# Effect of added Sip1 on soluble proteins of heated C. elegans lysate (rows 1–385 of 770)

Whole-worm lysate from Caenorhabditis elegans lacking Hsp17 was heated at 37 °C for 90 minutes with or without recombinant Sip1, and the supernatant was collected after centrifugation. Sip1 is a small heat shock protein, an ATP-independent chaperone that binds unfolding proteins. Proteins that drop in the supernatant may have been drawn into insoluble complexes.

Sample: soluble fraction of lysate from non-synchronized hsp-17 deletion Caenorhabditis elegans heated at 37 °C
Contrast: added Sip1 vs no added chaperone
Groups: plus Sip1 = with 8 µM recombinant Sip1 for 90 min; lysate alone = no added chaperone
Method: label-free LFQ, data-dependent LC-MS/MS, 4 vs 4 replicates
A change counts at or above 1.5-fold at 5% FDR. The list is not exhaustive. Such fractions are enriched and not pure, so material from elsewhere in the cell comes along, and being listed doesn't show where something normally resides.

Of 3673 proteins tested, 182 were higher and 588 lower in “plus Sip1” than in “lysate alone”.

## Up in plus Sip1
gene,name,fold change
papl-1,Purple acid phosphatase,5.4x
skr-4,Skp1-related protein,3.8x
CELE_Y67A10A.3,ANK_REP_REGION domain-containing protein,3.7x
CELE_W01B11.6,Thioredoxin domain-containing protein,3.4x
epg-6,Ectopic P granules protein 6,3x
C44C1.6,Neuropeptide-Like Protein,2.8x
rbm-34,RNA Binding Motif protein homolog,2.7x
catp-3,Cation_ATPase_N domain-containing protein,2.6x
T09B9.4,Uncharacterized protein T09B9.4,2.4x
lrs-2,Leucyl-tRNA synthetase,2.4x
CELE_F54B8.4,"Small, acid-soluble spore protein gamma-type",2.4x
irg-1,Protein irg-1,2.3x
pmk-3,Mitogen-activated protein kinase pmk-3,2.3x
clp-4,Calpain clp-4,2.3x
ZK637.14,Uncharacterized RING finger protein ZK637.14,2.3x
lst-4,Sorting nexin lst-4,2.2x
CELE_Y105E8B.9,Beta-glucuronidase,2.2x
nas-20,Zinc metalloproteinase nas-20,2.2x
vps-2,Related to yeast Vacuolar Protein Sorting factor,2.2x
gyf-1,GYF domain-containing protein gyf-1,2.1x
sax-2,Sensory AXon guidance,2.1x
C45B2.1,Neuropeptide-Like Protein,2x
sumv-2,Protein sumv-2,2x
spd-5,Spindle-defective protein 5,2x
ftn-1,Ferritin,2x
mdf-2,HORMA domain-containing protein,2x
sup-26,SUPpressor,1.9x
grl-22,Ground-like domain-containing protein,1.9x
rsp-1,"Probable splicing factor, arginine/serine-rich 1",1.9x
pfd-6,Probable prefoldin subunit 6,1.9x
csk-1,Tyrosine-protein kinase csk-1,1.9x
CELE_VC5.2,Laminin EGF-like domain-containing protein,1.9x
pabp-2,RRM domain-containing protein,1.9x
tost-1,Protein tost-1,1.9x
vps-34,Phosphatidylinositol 3-kinase catalytic subunit type 3,1.9x
gst-20,Glutathione S-Transferase,1.9x
CELE_Y47A7.2,Venom polypeptide,1.8x
ztf-7,Zinc finger protein ztf-7,1.8x
C18B2.4,GRAM domain-containing protein,1.8x
clec-150,C-type lectin domain-containing protein,1.8x
cox-19,CHCH domain-containing protein,1.8x
Y47D3A.21,Density-regulated protein homolog,1.8x
cap-1,F-actin-capping protein subunit alpha,1.8x
sql-1,Suppressor of gpa-3QL dye-filling defect,1.8x
rpl-29,60S ribosomal protein L29,1.8x
pacs-1,Phosphofurin Acidic Cluster Sorting protein homolog,1.8x
CELE_E01A2.1,GCS light chain,1.8x
CELE_M01B12.4,Ensconsin,1.8x
CELE_Y61A9LA.10,Bms1-type G domain-containing protein,1.8x
pinn-4,Peptidyl-prolyl cis-trans isomerase,1.8x
msp-77,Major sperm protein 77/79,1.7x
CELE_H42K12.3,Apple domain-containing protein,1.7x
rpb-6,"Probable DNA-directed RNA polymerases I, II, and III subunit RPABC2",1.7x
dur-1,Dauer Up-Regulated,1.7x
his-24,Histone 24,1.7x
C18A3.3,Probable rRNA-processing protein EBP2 homolog,1.7x
clec-147,C-type lectin domain-containing protein,1.7x
ampd-1,AMP deaminase,1.7x
cka-2,Choline kinase A2,1.7x
lsy-22,STI1 domain-containing protein,1.7x
CELE_K08C7.6,GLPGLI family protein,1.7x
C07H6.2,E3 ubiquitin-protein ligase PPP1R11,1.7x
B0464.9,Probable protein phosphatase methylesterase 1,1.7x
fipp-1,Fip1 domain-containing protein,1.7x
CELE_Y94H6A.10,"Ulp1 protease family, C-terminal catalytic domain containing protein",1.7x
mlc-7,Myosin Light Chain,1.7x
C44E4.5,NudC domain-containing protein 1,1.7x
bca-2,Carbonic anhydrase,1.7x
CELE_T24H7.3,DUF727 domain-containing protein,1.7x
pud-2.1,Protein Up-regulated in Daf-2(Gf),1.7x
mrpl-24,Large ribosomal subunit protein uL24m,1.7x
tppp-1,Tubulin polymerization-promoting protein homolog,1.7x
frm-5.1,FERM domain (Protein4.1-ezrin-radixin-moesin) family,1.7x
erm-1,Moesin/ezrin/radixin homolog 1,1.7x
cul-4,Cullin-4,1.7x
CELE_M01H9.3,Expressed conserved protein,1.7x
ZK1073.1,Uncharacterized protein ZK1073.1,1.7x
cat-4,GTP cyclohydrolase 1,1.7x
cyc-2.1,Cytochrome c 2.1,1.7x
ZK512.4,Signal recognition particle 9 kDa protein,1.7x
math-38,MATH (Meprin-associated Traf homology) domain containing,1.7x
C07E3.3,SH2 domain-containing protein,1.7x
lsm-7,Sm domain-containing protein,1.7x
tap-1,TGF-beta-activated kinase 1 and MAP3K7-binding protein 1,1.7x
pes-4,Patterned Expression Site,1.7x
CELE_F47B8.3,Glutaredoxin domain-containing protein,1.6x
CELE_T28C6.7,Kinesin motor domain-containing protein,1.6x
CELE_Y55F3BR.6,SHSP domain-containing protein,1.6x
sbds-1,Ribosome maturation protein SBDS,1.6x
snr-2,Probable small nuclear ribonucleoprotein-associated protein B,1.6x
C08B11.9,Uncharacterized protein C08B11.9,1.6x
nlt-1,Non-specific lipid-transfer protein-like 1,1.6x
CELE_W02D3.12,"Succinate dehydrogenase assembly factor 4, mitochondrial",1.6x
B0303.7,Uncharacterized protein,1.6x
K12H4.3,Ribosome biogenesis protein BRX1 homolog,1.6x
tnt-2,TropoNin T,1.6x
rpl-37.2,Large ribosomal subunit protein eL37,1.6x
C35B1.5,Thioredoxin domain-containing protein,1.6x
ctsa-1.1,Serine carboxypeptidase ctsa-1.1,1.6x
hmg-1.2,High mobility group protein 1.2,1.6x
C02B10.4,RRM domain-containing protein,1.6x
dsbn-1,Dysbindin protein homolog,1.6x
hrpa-1,Heterogeneous nuclear ribonucleoprotein A1,1.6x
mdt-29,Mediator of RNA polymerase II transcription subunit 29,1.6x
comt-5,Catechol-O-MethylTransferase family,1.6x
mrps-26,"Mitochondrial Ribosomal Protein, Small",1.6x
lec-8,Probable galaptin lec-8,1.6x
rsd-3,ENTH domain-containing protein,1.6x
C06A12.3,DUF727 domain-containing protein,1.6x
CELE_Y71H2AM.20,Serine/threonine-protein phosphatase 2A activator,1.6x
ppfr-4,Serine/threonine-protein phosphatase 4 regulatory subunit ppfr-4,1.6x
ssb-1,Sjogren Syndrome antigen B homolog,1.6x
CELE_T05B4.12,ShKT domain-containing protein,1.6x
rsp-3,"Probable splicing factor, arginine/serine-rich 3",1.6x
unc-41,Putative stoned B-like protein,1.6x
sams-4,Probable S-adenosylmethionine synthase 4,1.6x
CELE_Y71H2AR.1,Thioredoxin domain-containing protein 17,1.6x
hsp-12.2,Heat shock protein Hsp-12.2,1.6x
mutd-1,Biogenesis of lysosome-related organelles complex 1 subunit 5,1.6x
rpl-28,Large ribosomal subunit protein eL28,1.6x
cah-6,Carbonic anhydrase,1.6x
bam-2,Neurexin-related protein bam-2,1.6x
CELE_F56C11.3,Sulfhydryl oxidase,1.6x
CELE_R07E5.11,Intraflagellar transport protein 46 homolog,1.6x
C35C5.8,Saposin B-type domain-containing protein,1.6x
rnp-1,RNA-binding protein rnp-1,1.6x
CELE_R05H5.3,Thioredoxin domain-containing protein,1.6x
F33H2.3,Acidic leucine-rich nuclear phosphoprotein 32-related protein 1,1.6x
fubl-3,K Homology domain-containing protein,1.6x
ftn-2,Ferritin,1.6x
pqn-70,Prion-like-(Q/N-rich)-domain-bearing protein,1.6x
tnc-2,"Troponin C, isoform 2",1.6x
CELE_T23B12.8,Cys_knot domain-containing protein,1.6x
lmn-1,Lamin-1,1.6x
CELE_Y72A10A.1,FBD domain-containing protein,1.6x
allo-1,Allophagy receptor allo-1,1.6x
egl-21,Carboxypeptidase E,1.5x
brap-2,BRCA1-associated protein homolog 2,1.5x
tnt-4,TropoNin T,1.5x
rsp-6,"Probable splicing factor, arginine/serine-rich 6",1.5x
snu-13,Small nuclear ribonucleoprotein associated homolog 13,1.5x
glrx-3,Glutaredoxin 3,1.5x
pfn-2,Profilin-2,1.5x
gex-2,Cytoplasmic FMR1-interacting protein homolog,1.5x
sup-36,SUPpressor,1.5x
K07E1.1,Probable inactive acireductone dioxygenase 2,1.5x
lcmt-1,Leucine carboxyl methyltransferase 1,1.5x
clik-1,CaLponIn-liKe proteins,1.5x
snx-3,PX domain-containing protein,1.5x
cdc-37,Probable Hsp90 co-chaperone cdc37,1.5x
cey-1,CSD_1 domain-containing protein,1.5x
scd-1,Suppressor of Constitutive Dauer formation,1.5x
ctl-2,Peroxisomal catalase 1,1.5x
mup-2,Troponin T,1.5x
rsp-4,"Probable splicing factor, arginine/serine-rich 4",1.5x
npp-18,Nucleoporin SEH1,1.5x
C15B12.4,Autotransporter domain-containing protein,1.5x
trpp-3,Trafficking protein particle complex subunit 3 homolog,1.5x
lgg-3,Ubiquitin-like protein atg-12,1.5x
pinn-1,Peptidyl-prolyl cis-trans isomerase,1.5x
hmg-1.1,HMG box domain-containing protein,1.5x
CELE_Y71F9AL.9,CUE domain-containing protein,1.5x
nft-1,Nitrilase and fragile histidine triad fusion protein NitFhit,1.5x
ceh-38,Homeobox protein ceh-38,1.5x
ubq-2/ubq-1,Ubiquitin-ribosomal protein eL40 fusion protein,1.5x
rpl-26,Large ribosomal subunit protein uL24,1.5x
CELE_H06H21.8,CHK domain-containing protein,1.5x
ketn-1,Kettin homolog,1.5x
vps-41,Vacuolar protein sorting-associated protein 41 homolog,1.5x
pqn-41,Polyglutamine-repeat protein pqn-41,1.5x
par-5,14-3-3-like protein 1,1.5x
unc-33,Protein unc-33,1.5x
taf-4,Transcription initiation factor TFIID subunit 4,1.5x
pdi-1,Protein disulfide-isomerase 1,1.5x

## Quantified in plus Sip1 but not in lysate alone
symbol,description,replicates detected
C01A2.4,Charged multivesicular body protein 2b,4/4
mcrs-1,FHA domain-containing protein,4/4
C35A5.6,Uncharacterized protein C35A5.6,4/4
rbm-39,RNA Binding Motif protein homolog,4/4
clec-166,C-type lectin domain-containing protein,4/4
CELE_T04C9.1,Rho GTPase-activating protein 26,4/4
piit-1,Protease Inhibitor I2 (Two),4/4
cyc-2.2,Probable cytochrome c 2.2,4/4

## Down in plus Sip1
symbol,protein name,fold change
rbc-1,WD_REPEATS_REGION domain-containing protein,14x
vha-5,V-type proton ATPase 116 kDa subunit a 2,13x
CELE_K04C2.2,DNA polymerase V,11x
nnt-1,Proton-translocating NAD(P)(+) transhydrogenase,10x
ogt-1,UDP-N-acetylglucosamine--peptide N-acetylglucosaminyltransferase,9.7x
uso-1,USO1 (Yeast transport protein) homolog,9x
CELE_T07D3.9,HotDog ACOT-type domain-containing protein,8.7x
rme-8,J domain-containing protein,7.5x
B0491.5,Complex I-B14.7,7.1x
unc-32,V-type proton ATPase 116 kDa subunit a 1,7.1x
cra-1,N-terminal acetyltransferase B complex subunit NAA25 homolog,6x
CELE_F22G12.4,ANK_REP_REGION domain-containing protein,5.9x
acs-22,Fatty Acid CoA Synthetase family,5.9x
rpoa-2,DNA-directed RNA polymerase I subunit RPA2 homolog,5.8x
nduo-1,NADH-ubiquinone oxidoreductase chain 1,5.3x
slc-25a10,Mitochondrial dicarboxylate carrier,5.3x
mrp-5,Multidrug resistance-associated protein 5,5.2x
dhc-1,"Dynein heavy chain, cytoplasmic",5.2x
kcc-1,K+/Cl-Cotransporter,4.7x
cmtr-1,Cap-specific mRNA (nucleoside-2'-O-)-methyltransferase 1,4.6x
ugt-62,UDP-glucuronosyltransferase,4.5x
moc-1,Molybdopterin molybdenumtransferase,4.3x
faah-4,Monoglyceride lipase faah-4,4.3x
sec-24.2,Yeast SEC homolog,4.1x
dnc-1,Dynactin subunit 1,4.1x
pmp-2,Peroxisomal Membrane Protein related,4.1x
cul-1,Cullin-1,4x
C02F5.3,Uncharacterized GTP-binding protein C02F5.3,3.9x
tbg-1,Tubulin gamma chain,3.9x
emb-4,Intron-binding protein aquarius,3.9x
C50D2.7,Probable ADP-dependent glucokinase,3.9x
scyl-1,SCY1 Like pseudokinase,3.8x
klp-7,Kinesin-like protein,3.8x
mboa-6,Lysophospholipid acyltransferase 5,3.8x
ctb-1,Cytochrome b,3.7x
CELE_Y51H1A.3,"NADH dehydrogenase [ubiquinone] 1 beta subcomplex subunit 8, mitochondrial",3.6x
sel-2,Putative neurobeachin homolog,3.5x
metr-1,Probable methionine synthase,3.5x
tlk-1,Serine/threonine-protein kinase tousled-like 1,3.4x
CELE_F42G8.10,Complex I-ESSS,3.4x
CELE_D2045.2,Proteasome component Ecm29 N-terminal domain-containing protein,3.4x
F10C2.4,DNA polymerase delta catalytic subunit,3.4x
acds-10,"ACaD (ACAD, acyl-CoA Dehydrogenase) Sequence homolog",3.4x
gln-1,Gln-synt_C domain-containing protein,3.4x
CELE_T16G1.9,ANK_REP_REGION domain-containing protein,3.4x
fat-2,Delta(12) fatty acid desaturase fat-2,3.3x
C01G5.5,Aldo_ket_red domain-containing protein,3.3x
hxk-2,Phosphotransferase,3.2x
CELE_F49D11.10,WD_REPEATS_REGION domain-containing protein,3.2x
haf-4,HAlF transporter (PGP related),3.2x
gcn-1,TOG domain-containing protein,3.2x
acl-14,PlsC domain-containing protein,3.2x
vwa-8,VWFA domain-containing protein,3.2x
acs-21,Fatty Acid CoA Synthetase family,3.2x
CELE_Y48C3A.3,Failed axon connections homolog,3.2x
mcm-7,DNA replication licensing factor MCM7,3.2x
dhs-2,"DeHydrogenases, Short chain",3.1x
hpo-29,"N-alpha-acetyltransferase 16, NatA auxiliary subunit",3.1x
isw-1,Chromatin-remodeling complex ATPase chain isw-1,3.1x
gsnl-1,Gelsolin-like protein 1,3.1x
sec-31,WD_REPEATS_REGION domain-containing protein,3x
rha-1,ATP-dependent RNA helicase A,3x
CELE_Y47D9A.1,NTP_transferase domain-containing protein,3x
tbb-6,Tubulin beta chain,3x
hecd-1,E3 ubiquitin-protein ligase hecd-1,3x
CELE_D2030.2,"ATP-dependent Clp protease ATP-binding subunit clpX-like, mitochondrial",3x
CELE_Y73C8B.3,AB hydrolase-1 domain-containing protein,2.9x
tofu-6,Embryonic developmental protein tofu-6,2.9x
let-363,Target of rapamycin homolog,2.9x
cul-2,Cullin-2,2.9x
C01B10.8,Methyltranfer_dom domain-containing protein,2.9x
gst-4,Glutathione S-transferase 4,2.9x
tank-1,Poly [ADP-ribose] polymerase tankyrase,2.9x
elpc-1,Elongator complex protein 1,2.8x
ppt-1,Palmitoyl-protein thioesterase 1,2.8x
CELE_Y71H2AM.1,Probable tRNA N6-adenosine threonylcarbamoyltransferase,2.8x
dis-3,Probable exosome complex exonuclease RRP44,2.8x
mct-4,MFS domain-containing protein,2.8x
dpm-1,Dolichol-phosphate mannosyltransferase subunit 1,2.7x
CELE_Y22D7AR.10,Toxin,2.7x
C14C10.5,Proteasome activator complex subunit 4,2.7x
scc-3,Cohesin subunit scc-3,2.7x
png-1,Peptide-N(4)-(N-acetyl-beta-glucosaminyl)asparagine amidase,2.7x
lin-61,Protein lin-61,2.7x
CELE_Y41D4A.4,Transmembrane 9 superfamily member,2.7x
C05D11.5,Putative hydroxypyruvate isomerase,2.7x
CELE_F32A11.1,Mitochondrial import inner membrane translocase subunit Tim21,2.7x
apg-1,AP-1 complex subunit gamma,2.7x
rpoa-1,DNA-directed RNA polymerase subunit,2.7x
ubr-5,UBR E3 ubiquitin ligase homolog,2.6x
drp-1,Dynamin-1-like protein drp-1,2.6x
elpc-2,ELongator complex Protein Component,2.6x
haf-9,ABC transmembrane type-1 domain-containing protein,2.6x
acox-1.5,Probable acyl-coenzyme A oxidase acox-1.5,2.6x
cest-25,COesterase domain-containing protein,2.6x
spl-3,Sphingosine Phosphate Lyase,2.5x
cpf-1,WD_REPEATS_REGION domain-containing protein,2.5x
fmo-2,Dimethylaniline monooxygenase,2.5x
ppk-1,PIPK domain-containing protein,2.5x
CELE_F22B8.7,MOSC domain-containing protein,2.5x
mppb-1,Mitochondrial-processing peptidase subunit beta,2.5x
npp-13,Nuclear pore protein,2.5x
CELE_T12G3.4,Adipocyte plasma membrane-associated protein,2.5x
ugt-46,Putative UDP-glucuronosyltransferase ugt-46,2.5x
myo-6,Myosin motor domain-containing protein,2.5x
CELE_ZK858.6,Transmembrane 9 superfamily member,2.5x
sft-4,Surfeit locus protein 4 homolog,2.5x
endu-1,Endoribonuclease endu-1,2.5x
spg-7,AFG3-like protein spg-7,2.4x
C34C6.4,Glucose-methanol-choline oxidoreductase N-terminal domain-containing protein,2.4x
sec-8,Exocyst complex component 4,2.4x
smg-2,Regulator of nonsense transcripts 1,2.4x
let-711,CCR4-NOT transcription complex subunit let-711,2.4x
CELE_M02H5.8,30S ribosomal protein S15,2.4x
fzo-1,Transmembrane GTPase fzo-1,2.4x
ogdh-2,Probable 2-oxoadipate dehydrogenase complex component E1 homolog,2.4x
hmgs-1,Hydroxymethylglutaryl-CoA synthase,2.4x
CELE_M01G5.3,Transmembrane protein 120 homolog,2.3x
C41G7.9,TspO/MBR family protein,2.3x
puf-12,Pumilio domain-containing protein 12,2.3x
mma-1,"Leucine-rich PPR motif-containing protein, mitochondrial",2.3x
tps-2,"Alpha,alpha-trehalose-phosphate synthase [UDP-forming] 2",2.3x
fntb-1,Protein farnesyltransferase subunit beta,2.3x
kcc-2,K+/Cl-Cotransporter,2.3x
F23B12.7,Uncharacterized protein F23B12.7,2.3x
mcm-2,DNA replication licensing factor MCM2,2.3x
vha-2,V-type proton ATPase 16 kDa proteolipid subunit c 3,2.3x
ama-1,DNA-directed RNA polymerase II subunit RPB1,2.3x
ucr-2.3,Peptidase_M16 domain-containing protein,2.3x
mcm-6,DNA replication licensing factor mcm-6,2.3x
F01G4.6,"Phosphate carrier protein, mitochondrial",2.3x
eif-2bbeta,Eukaryotic Initiation Factor,2.3x
syf-1,SYF pre-mRNA splicing factor homolog,2.3x
sly-1,SLY1 homolog,2.2x
fecl-1,FErroChelatase-Like,2.2x
C23H3.2,DUF3810 domain-containing protein,2.2x
C50D2.9,PKS_AT domain-containing protein,2.2x
coq-6,"Ubiquinone biosynthesis monooxygenase COQ6, mitochondrial",2.2x
npr-10,G_PROTEIN_RECEP_F1_2 domain-containing protein,2.2x
panl-3,PAN2-PAN3 deadenylation complex subunit PAN3,2.2x
abts-1,Anion exchange protein,2.2x
rpb-2,DNA-directed RNA polymerase II subunit RPB2,2.2x
exos-2,Exosome complex component RRP4 homolog,2.2x
CELE_F20G2.3,CRAL-TRIO domain-containing protein,2.2x
agl-1,4-alpha-glucanotransferase,2.2x
CELE_Y18H1A.4,Histidine phosphatase family protein,2.2x
pgl-3,Guanyl-specific ribonuclease pgl-3,2.2x
xpo-2,Exportin-2,2.2x
K02C4.3,Probable ubiquitin carboxyl-terminal hydrolase K02C4.3,2.2x
plc-4,Phosphoinositide phospholipase C,2.2x
pdhk-2,"Probable [pyruvate dehydrogenase (acetyl-transferring)] kinase, mitochondrial",2.2x
pde-4,"Probable 3',5'-cyclic-AMP phosphodiesterase pde-4",2.2x
chc-1,Probable clathrin heavy chain 1,2.2x
mlcd-1,MaLonyl CoA Decarboxylase,2.2x
CELE_T21D12.12,BPTI/Kunitz inhibitor domain-containing protein,2.2x
csn-2,COP9 signalosome complex subunit 2,2.2x
CELE_Y7A5A.1,Delta(24)-sterol reductase,2.2x
fat-5,Delta(9)-fatty-acid desaturase fat-5,2.1x
mcm-4,DNA replication licensing factor mcm-4,2.1x
sec-61.a,Plug_translocon domain-containing protein,2.1x
rnr-1,Ribonucleoside-diphosphate reductase large subunit,2.1x
ncbp-1,Nuclear cap-binding protein subunit 1,2.1x
elo-6,Long chain fatty acid elongase 6,2.1x
cyp-37a1,CYtochrome P450 family,2.1x
gfm-1,"Elongation factor G, mitochondrial",2.1x
srp-6,SERPIN domain-containing protein,2.1x
ZK1098.4,Translation initiation factor eIF2B subunit alpha,2.1x
nmy-2,Non-muscle MYosin,2.1x
C08B6.8,Probable oligoribonuclease,2.1x
cdr-6,CaDmium Responsive,2.1x
icl-1,Bifunctional glyoxylate cycle protein,2.1x
cpin-1,Amidohydro-rel domain-containing protein,2.1x
odr-8,Ufm1-specific protease,2.1x
vps-35,Vacuolar protein sorting-associated protein 35,2.1x
mpk-1,Mitogen-activated protein kinase mpk-1,2.1x
acs-1,Fatty Acid CoA Synthetase family,2.1x
CELE_F25G6.9,Signal recognition particle 14 kDa protein,2.1x
tag-123,Transmembrane 9 superfamily member,2.1x
cox-6c,COX6C domain-containing protein,2.1x
atln-1,GB1/RHD3-type G domain-containing protein,2.1x
pyr-1,Multifunctional protein pyr-1,2.1x
art-1,Probable very-long-chain enoyl-CoA reductase art-1,2x
clec-91,C-type lectin domain-containing protein 91,2x
BE0003N10.1,Polyribonucleotide nucleotidyltransferase,2x
rmd-1,Regulator of microtubule dynamics protein 1,2x
pud-3,5C820,2x
vha-16,V-type proton ATPase subunit,2x
glf-1,Amino_oxidase domain-containing protein,2x
vdac-1,Probable voltage-dependent anion-selective channel,2x
mrps-34,"Mitochondrial Ribosomal Protein, Small",2x
unc-45,TPR_REGION domain-containing protein,2x
CELE_W09B6.4,Elongator complex protein 5,2x

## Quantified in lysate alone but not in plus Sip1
gene name,protein,replicates detected
nurf-1,Nucleosome-remodeling factor subunit NURF301-like,4/4
coq-8,"Atypical kinase coq-8, mitochondrial",4/4
CELE_Y23H5B.5,U3 small nucleolar RNA-associated protein 15 homolog,4/4
ugt-45,Glucuronosyltransferase,4/4
ndx-9,NAD-capped RNA hydrolase ndx-9,4/4
B0495.7,Putative endoplasmic reticulum metallopeptidase 1-A,4/4
npp-5,Nuclear pore complex protein 5,4/4
gsto-1,Glutathione transferase omega-1,4/4
pro-3,Protein SDA1 homolog,4/4
fmo-1,Dimethylaniline monooxygenase,4/4
evl-14,Cnd1 domain-containing protein,4/4

Many large membrane and multidomain proteins fall in the supernatant with Sip1. Examples are the V-ATPase a subunits VHA-5 and UNC-32, the transhydrogenase NNT-1, cytoplasmic dynein heavy chain, the ABC transporter MRP-5 and the Golgi tether USO1.